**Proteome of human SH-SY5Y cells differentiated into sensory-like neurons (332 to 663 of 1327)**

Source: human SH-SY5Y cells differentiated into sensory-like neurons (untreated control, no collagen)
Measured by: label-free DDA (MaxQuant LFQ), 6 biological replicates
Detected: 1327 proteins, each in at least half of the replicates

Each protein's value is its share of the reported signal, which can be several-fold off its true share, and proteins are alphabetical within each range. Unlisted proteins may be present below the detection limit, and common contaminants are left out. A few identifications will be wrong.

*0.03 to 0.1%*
ACAT1 – Acetyl-CoA acetyltransferase, mitochondrial
ACLY – ATP-citrate synthase
ACOT7 – Cytosolic acyl coenzyme A thioester hydrolase
ACP1 – Low molecular weight phosphotyrosine protein phosphatase
ACTN1 – Alpha-actinin-1
ACTR1A – Alpha-centractin
ACTR2 – Actin-related protein 2
ADD1 – Alpha-adducin
ADH5 – Alcohol dehydrogenase class-3
AHNAK – Neuroblast differentiation-associated protein AHNAK
AKR1A1 – Aldo-keto reductase family 1 member A1
ALCAM – CD166 antigen
ALDH2 – Aldehyde dehydrogenase, mitochondrial
ANP32E – Acidic leucine-rich nuclear phosphoprotein 32 family member E
ANXA2/ANXA2P2 – Annexin A2
ANXA6 – Annexin A6
AP2B1 – AP-2 complex subunit beta
ARPC1B – Actin-related protein 2/3 complex subunit 1B
ARPC2 – Actin-related protein 2/3 complex subunit 2
ARPC3 – Actin-related protein 2/3 complex subunit 3
ARPC5 – Actin-related protein 2/3 complex subunit 5
ATIC – Bifunctional purine biosynthesis protein ATIC
ATP1A1 – Sodium/potassium-transporting ATPase subunit alpha-1
ATP5F1D – ATP synthase F(1) complex subunit delta, mitochondrial
ATP5MG – ATP synthase F(0) complex subunit g, mitochondrial
ATP5PB – ATP synthase peripheral stalk subunit b, mitochondrial
ATP5PD – ATP synthase peripheral stalk subunit d, mitochondrial
ATP5PO – ATP synthase peripheral stalk subunit OSCP, mitochondrial
ATP6V1A – V-type proton ATPase catalytic subunit A
BASP1 – Brain acid soluble protein 1
BCAP31 – B-cell receptor-associated protein 31
BCLAF1 – Bcl-2-associated transcription factor 1
BLVRA – Biliverdin reductase A
BOLA2 – BolA-like protein 2
BUB3 – Mitotic checkpoint protein BUB3
CACNA2D1 – Voltage-dependent calcium channel subunit alpha-2/delta-1
CACYBP – Calcyclin-binding protein
CALU – Calumenin
CAND1 – Cullin-associated NEDD8-dissociated protein 1
CANX – Calnexin
CAPZB – F-actin-capping protein subunit beta
CARHSP1 – Calcium-regulated heat-stable protein 1
CBR1 – Carbonyl reductase [NADPH] 1
CBX5 – Chromobox protein homolog 5
CCAR2 – Cell cycle and apoptosis regulator protein 2
CD59 – CD59 glycoprotein
CDK5 – Cyclin-dependent kinase 5
CHCHD2/CHCHD2P9 – Coiled-coil-helix-coiled-coil-helix domain-containing protein 2
CHCHD3 – MICOS complex subunit MIC19
CHGB – Secretogranin-1
CKAP4 – Cytoskeleton-associated protein 4
CNP – 2',3'-cyclic-nucleotide 3'-phosphodiesterase
COX6C – Cytochrome c oxidase subunit 6C
CSNK2B – Casein kinase II subunit beta
CTSD – Cathepsin D
CTTN – Src substrate cortactin
DBNL – Drebrin-like protein
DCTN2 – Dynactin subunit 2
DDAH2 – Putative hydrolase DDAH2
DDX1 – ATP-dependent RNA helicase DDX1
DDX3X/DDX3Y – ATP-dependent RNA helicase DDX3X
DEK – Protein DEK
DHX15 – ATP-dependent RNA helicase DHX15
DLD – Dihydrolipoyl dehydrogenase, mitochondrial
DLST – Dihydrolipoyllysine-residue succinyltransferase component of 2-oxoglutarate dehydrogenase complex, mitochondrial
DPYSL4 – Dihydropyrimidinase-related protein 4
DUT – Deoxyuridine 5'-triphosphate nucleotidohydrolase, mitochondrial
DYNC1H1 – Cytoplasmic dynein 1 heavy chain 1
DYNLL1 – Dynein light chain 1, cytoplasmic
DYNLRB1/DYNLRB2 – Dynein light chain roadblock-type 1
ECHS1 – Enoyl-CoA hydratase, mitochondrial
EEF1A2 – Elongation factor 1-alpha 2
EEF1B2 – Elongation factor 1-beta
EEF1D – Elongation factor 1-delta
EFTUD2 – 116 kDa U5 small nuclear ribonucleoprotein component
EIF3I – Eukaryotic translation initiation factor 3 subunit I
EIF4A3 – Eukaryotic initiation factor 4A-III
EIF4H – Eukaryotic translation initiation factor 4H
ELAVL1 – ELAV-like protein 1
ELOC – Elongin-C
EMD – Emerin
EML4 – Echinoderm microtubule-associated protein-like 4
ERP29 – Endoplasmic reticulum resident protein 29
ESD – S-formylglutathione hydrolase
EWSR1 – RNA-binding protein EWS
EZR – Ezrin
FAM98B – Protein FAM98B
FASN – Fatty acid synthase
FAU – Ubiquitin-like FUBI-ribosomal protein eS30 fusion protein
FEN1 – Flap endonuclease 1
FERMT2 – Fermitin family homolog 2
FH – Fumarate hydratase, mitochondrial
FKBP1A – Peptidyl-prolyl cis-trans isomerase FKBP1A
FLOT1 – Flotillin-1
FUBP3 – Far upstream element-binding protein 3
G3BP2 – Ras GTPase-activating protein-binding protein 2
GAP43 – Neuromodulin
GARS1 – Glycine--tRNA ligase
GART – Trifunctional purine biosynthetic protein adenosine-3
GATD3 – Glutamine amidotransferase-like class 1 domain-containing protein 3, mitochondrial
GDI2 – Rab GDP dissociation inhibitor beta
GLO1 – Lactoylglutathione lyase
GLOD4 – Glyoxalase domain-containing protein 4
GNAI2 – Guanine nucleotide-binding protein G(i) subunit alpha-2
GNB2 – Guanine nucleotide-binding protein G(I)/G(S)/G(T) subunit beta-2
GNG2 – Guanine nucleotide-binding protein G(I)/G(S)/G(O) subunit gamma-2
GOT2 – Aspartate aminotransferase, mitochondrial
GRN – Progranulin
GTF2I – General transcription factor II-I
HADHA – Trifunctional enzyme subunit alpha, mitochondrial
HK1 – Hexokinase-1
HNRNPH2 – Heterogeneous nuclear ribonucleoprotein H2
HNRNPUL1 – Heterogeneous nuclear ribonucleoprotein U-like protein 1
HP1BP3 – Heterochromatin protein 1-binding protein 3
HPCAL1/HPCA/NCALD – Hippocalcin-like protein 1
HSD17B10 – 3-hydroxyacyl-CoA dehydrogenase type-2
HSP90AB2P – Putative heat shock protein HSP 90-beta 2
HSPA4 – Heat shock 70 kDa protein 4
HSPH1 – Heat shock protein 105 kDa
HYOU1 – Hypoxia up-regulated protein 1
IDH1 – Isocitrate dehydrogenase [NADP] cytoplasmic
IGF2BP3 – Insulin-like growth factor 2 mRNA-binding protein 3
IMMT – MICOS complex subunit MIC60
ISOC1 – Isochorismatase domain-containing protein 1
ITGB1 – Integrin beta-1
KIF21A – Kinesin-like protein KIF21A
KIF5B – Kinesin-1 heavy chain
KTN1 – Kinectin
LASP1 – LIM and SH3 domain protein 1
LMAN2 – Vesicular integral-membrane protein VIP36
LMNB2 – Lamin-B2
LRPPRC – Leucine-rich PPR motif-containing protein, mitochondrial
LRRC59 – Leucine-rich repeat-containing protein 59
LUC7L2 – Putative RNA-binding protein Luc7-like 2
LYPLA2 – Acyl-protein thioesterase 2
MANF – Mesencephalic astrocyte-derived neurotrophic factor
MAP1LC3B/MAP1LC3B2 – Microtubule-associated protein 1 light chain 3 beta
MAP4 – Microtubule-associated protein 4
MAPRE1 – Microtubule-associated protein RP/EB family member 1
MARCKSL1 – MARCKS-related protein
MCM3 – DNA replication licensing factor MCM3
MT-CO2 – Cytochrome c oxidase subunit 2
MTPN – Myotrophin
MYEF2 – Myelin expression factor 2
MYL12A/MYL12B – Myosin regulatory light chain 12A
NAP1L4 – Nucleosome assembly protein 1-like 4
NCAM1 – Neural cell adhesion molecule 1
NDUFS3 – NADH dehydrogenase [ubiquinone] iron-sulfur protein 3, mitochondrial
NME1 – Nucleoside diphosphate kinase A
NPC2 – NPC intracellular cholesterol transporter 2
NPEPPS – Puromycin-sensitive aminopeptidase
NUDT21 – Cleavage and polyadenylation specificity factor subunit 5
NUMA1 – Nuclear mitotic apparatus protein 1
PA2G4 – Proliferation-associated protein 2G4
PABPC1/PABPC3 – Polyadenylate-binding protein 1
PAFAH1B1 – Platelet-activating factor acetylhydrolase IB subunit beta
PAFAH1B2 – Platelet-activating factor acetylhydrolase IB subunit alpha2
PAFAH1B3 – Platelet-activating factor acetylhydrolase IB subunit alpha1
PCNA – Proliferating cell nuclear antigen
PDAP1 – 28 kDa heat- and acid-stable phosphoprotein
PFDN2 – Prefoldin subunit 2
PFN2 – Profilin-2
PHGDH – D-3-phosphoglycerate dehydrogenase
PHPT1 – 14 kDa phosphohistidine phosphatase
PITPNB – Phosphatidylinositol transfer protein beta isoform
PLD3 – 5'-3' exonuclease PLD3
PPM1G – Protein phosphatase 1G
PPP1CA – Serine/threonine-protein phosphatase PP1-alpha catalytic subunit
PREP – Prolyl endopeptidase
PRKDC – DNA-dependent protein kinase catalytic subunit
PRPF19 – Pre-mRNA-processing factor 19
PRSS12 – Neurotrypsin
PSIP1 – PC4 and SFRS1-interacting protein
PSMC1 – 26S proteasome regulatory subunit 4
PSMC2 – 26S proteasome regulatory subunit 7
PSMC3 – 26S proteasome regulatory subunit 6A
PSMC5 – 26S proteasome regulatory subunit 8
PSMD1 – 26S proteasome non-ATPase regulatory subunit 1
PSMD11 – 26S proteasome non-ATPase regulatory subunit 11
PSMD4 – 26S proteasome non-ATPase regulatory subunit 4
PSMD7 – 26S proteasome non-ATPase regulatory subunit 7
PSME1 – Proteasome activator complex subunit 1
PSME2 – Proteasome activator complex subunit 2
PTMA – Prothymosin alpha
QDPR – Dihydropteridine reductase
RAB11B/RAB11A – Ras-related protein Rab-11B
RAD23B – UV excision repair protein RAD23 homolog B
RALA – Ras-related protein Ral-A
RALY – RNA-binding protein Raly
RAP1B/RAP1BL – Ras-related protein Rap-1b
RBBP4 – Histone-binding protein RBBP4
RBBP7 – Histone-binding protein RBBP7
RBM3 – RNA-binding protein 3
RBM8A – RNA-binding protein 8A
RNPEP – Aminopeptidase B
RO60 – RNA-binding protein RO60
RPL14 – Large ribosomal subunit protein eL14
RPL24 – Large ribosomal subunit protein eL24
RPL26 – Large ribosomal subunit protein uL24
RPL30 – Large ribosomal subunit protein eL30
RPL34 – Large ribosomal subunit protein eL34
RPL35 – Large ribosomal subunit protein uL29
RPL35A – Large ribosomal subunit protein eL33
RPL36 – Large ribosomal subunit protein eL36
RPL37A – Large ribosomal subunit protein eL43
RPL9 – Large ribosomal subunit protein uL6
RPN1 – Dolichyl-diphosphooligosaccharide--protein glycosyltransferase subunit 1
RPS16 – Small ribosomal subunit protein uS9
RPS23 – Small ribosomal subunit protein uS12
RPS27A – Ubiquitin-ribosomal protein eS31 fusion protein
RPS28 – Small ribosomal subunit protein eS28
RTCB – RNA-splicing ligase RtcB homolog
RTN1 – Reticulon-1
RTN4 – Reticulon-4
RUVBL1 – RuvB-like 1
RUVBL2 – RuvB-like 2
SAE1 – SUMO-activating enzyme subunit 1
SARNP – SAP domain-containing ribonucleoprotein
SCARB2 – Lysosome membrane protein 2
SCG2 – Secretogranin-2
SCRN1 – Secernin-1
SEC22B – Vesicle-trafficking protein SEC22b
SEPTIN11 – Septin-11
SEPTIN9 – Septin-9
SERPINH1 – Serpin H1
SF3A1 – Splicing factor 3A subunit 1
SF3B2 – Splicing factor 3B subunit 2
SFXN1 – Sideroflexin-1
SH3BGRL – Adapter SH3BGRL
SH3BGRL3 – SH3 domain-binding glutamic acid-rich-like protein 3
SHMT2 – Serine hydroxymethyltransferase, mitochondrial
SLC25A11 – Mitochondrial 2-oxoglutarate/malate carrier protein
SND1 – Staphylococcal nuclease domain-containing protein 1
SNRNP70 – U1 small nuclear ribonucleoprotein 70 kDa
SNRPG/SNRPGP15 – Small nuclear ribonucleoprotein G
SNRPN/SNRPB – Small nuclear ribonucleoprotein-associated protein N
SNU13 – NHP2-like protein 1
SORD – Sorbitol dehydrogenase
SRI – Sorcin
STRAP – Serine-threonine kinase receptor-associated protein
SUB1 – Activated RNA polymerase II transcriptional coactivator p15
SUPT16H – FACT complex subunit SPT16
TAF15 – TATA-binding protein-associated factor 2N
TBCB – Tubulin-folding cofactor B
TCEAL5/TCEAL3/TCEAL6 – Transcription elongation factor A protein-like 5
TES – Testin
TKT – Transketolase
TLN1 – Talin-1
TMED10 – Transmembrane emp24 domain-containing protein 10
TMSB15B/TMSB15A – Thymosin beta-15B
TPM1 – Tropomyosin alpha-1 chain
TPR – Nucleoprotein TPR
TXN – Thioredoxin
TXNDC17 – Thioredoxin domain-containing protein 17
U2AF1 – Splicing factor U2AF 35 kDa subunit
U2AF2 – Splicing factor U2AF 65 kDa subunit
UBA2 – SUMO-activating enzyme subunit 2
UBE2I – SUMO-conjugating enzyme UBC9
UBE2V1 – Ubiquitin-conjugating enzyme E2 variant 1
UBE2V2 – Ubiquitin-conjugating enzyme E2 variant 2
UQCRC1 – Cytochrome b-c1 complex subunit 1, mitochondrial
UQCRFS1/UQCRFS1P1 – Cytochrome b-c1 complex subunit Rieske, mitochondrial
USP5 – Ubiquitin carboxyl-terminal hydrolase 5
VAPA – Vesicle-associated membrane protein-associated protein A
WARS1 – Tryptophan--tRNA ligase, cytoplasmic
WDR1 – WD repeat-containing protein 1
XRCC5 – X-ray repair cross-complementing protein 5
YWHAH – 14-3-3 protein eta

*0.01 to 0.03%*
ABCB1 – ATP-dependent translocase ABCB1
ACADVL – Very long-chain specific acyl-CoA dehydrogenase, mitochondrial
ADAR – Double-stranded RNA-specific adenosine deaminase
AK1 – Adenylate kinase isoenzyme 1
ALDH7A1 – Alpha-aminoadipic semialdehyde dehydrogenase
API5 – Apoptosis inhibitor 5
ATOX1 – Copper transport protein ATOX1
ATP2A2 – Sarcoplasmic/endoplasmic reticulum calcium ATPase 2
ATP5F1C – ATP synthase F(1) complex subunit gamma, mitochondrial
ATP5ME – ATP synthase F(0) complex subunit e, mitochondrial
ATP6V1B2 – V-type proton ATPase subunit B, brain isoform
CAPZA1 – F-actin-capping protein subunit alpha-1
CHD4 – Chromodomain-helicase-DNA-binding protein 4
CSNK2A1/CSNK2A3 – Casein kinase II subunit alpha
DAZAP1 – DAZ-associated protein 1
DKK1 – Dickkopf-related protein 1
DPP3 – Dipeptidyl peptidase 3
EIF2S1 – Eukaryotic translation initiation factor 2 subunit 1
EIF3A – Eukaryotic translation initiation factor 3 subunit A
EIF4B – Eukaryotic translation initiation factor 4B
EIF6 – Eukaryotic translation initiation factor 6
G3BP1 – Ras GTPase-activating protein-binding protein 1
GLUD1/GLUD2 – Glutamate dehydrogenase 1, mitochondrial
HDAC2 – Histone deacetylase 2
MAGOH – Protein mago nashi homolog
MCM7 – DNA replication licensing factor MCM7
MYDGF – Myeloid-derived growth factor
NARS1 – Asparagine--tRNA ligase, cytoplasmic
NIPSNAP1 – Protein NipSnap homolog 1
PFKM – ATP-dependent 6-phosphofructokinase, muscle type
PGLS – 6-phosphogluconolactonase
PIN4 – Peptidyl-prolyl cis-trans isomerase NIMA-interacting 4
PPA1 – Inorganic pyrophosphatase
PPP1CB – Serine/threonine-protein phosphatase PP1-beta catalytic subunit
PPP2CB – Serine/threonine-protein phosphatase 2A catalytic subunit beta isoform
PRCP – Lysosomal Pro-X carboxypeptidase
PSMC6 – 26S proteasome regulatory subunit 10B
PSMD12 – 26S proteasome non-ATPase regulatory subunit 12
PSMD13 – 26S proteasome non-ATPase regulatory subunit 13
PSMD3 – 26S proteasome non-ATPase regulatory subunit 3
RAB5C – Ras-related protein Rab-5C
RBFOX1 – RNA binding protein fox-1 homolog 1
RBM4 – RNA-binding protein 4
RFTN1 – Raftlin
RTL1 – Retrotransposon-like protein 1
SAFB – Scaffold attachment factor B1
SEC13 – Protein SEC13 homolog
SEC31A – Protein transport protein Sec31A
SEC61B – Protein transport protein Sec61 subunit beta
SF3B1 – Splicing factor 3B subunit 1
SF3B3 – Splicing factor 3B subunit 3
SFRP1 – Secreted frizzled-related protein 1
SGTA – Small glutamine-rich tetratricopeptide repeat-containing protein alpha
SLC25A5 – ADP/ATP translocase 2
SNAP25 – Synaptosomal-associated protein 25
SNRPD3 – Small nuclear ribonucleoprotein Sm D3
SSRP1 – FACT complex subunit SSRP1
SUMO1/SUMO1P1 – Small ubiquitin-related modifier 1
TGM2 – Protein-glutamine gamma-glutamyltransferase 2
TMA7 – Translation machinery-associated protein 7
TNPO1 – Transportin-1
TSN – Translin
TXNDC5 – Thioredoxin domain-containing protein 5
UBQLN4 – Ubiquilin-4